# HexCer 42:4;O2

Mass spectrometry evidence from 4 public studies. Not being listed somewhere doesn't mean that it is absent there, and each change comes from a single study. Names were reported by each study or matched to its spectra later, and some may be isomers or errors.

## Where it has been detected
RCC4 cells (Homo sapiens)	1 study
CD8+ T cells (Mus musculus)	1 study
mPDAC1 cells (Mus musculus)	1 study
pancreatic cancer cells (Mus musculus)	1 study
brain (Mus musculus)	1 study

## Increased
alpha-eleostearic acid (50 uM, 24 h) vs vehicle, in RPMI, in mouse pancreatic ductal adenocarcinoma mPDAC1 cells cultured in RPMI: 44× (n=3)
alpha-eleostearic acid (50 uM, 24 h) vs vehicle, in TIFM, in mouse pancreatic ductal adenocarcinoma mPDAC1 cells cultured in tumor interstitial fluid medium (TIFM): 330× (n=3)
alpha-eleostearic acid (50 uM, 24 h) vs vehicle, in TIFM plus arginine, in mouse pancreatic ductal adenocarcinoma mPDAC1 cells cultured in TIFM supplemented with arginine (1.149 mM): 220× (n=3)
tung oil-BSA vs fatty acid-free BSA, cells in RPMI, in mouse mPDAC1 pancreatic cancer cells cultured in RPMI: 20× (n=3)
tung oil-BSA vs fatty acid-free BSA, cells in TIFM, in mouse mPDAC1 pancreatic cancer cells cultured in TIFM (tumor interstitial fluid medium): 220× (n=3)

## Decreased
phosphoethanolamine (3 days) vs control medium, in activated OT-I CD8+ T cells from mice expanded in culture: 2.1× (n=5)
phosphoethanolamine (5 days) vs control medium, in activated OT-I CD8+ T cells from mice expanded in culture: 1.7× (n=5)